## LOC100383209, valine--tRNA ligase in Zea mays

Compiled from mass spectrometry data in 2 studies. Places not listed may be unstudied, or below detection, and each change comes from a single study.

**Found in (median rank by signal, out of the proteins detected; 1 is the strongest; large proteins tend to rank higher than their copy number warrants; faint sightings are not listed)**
- root; #510 of 1100 (2 studies, 400 to 620)
- leaf; #830 of 1500 (1 study)

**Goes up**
- PEG osmotic stress vs control in tolerant line — leaves of popcorn maize seedlings of the osmotic-tolerant inbred line 1824-2 — 1.5× (n=3)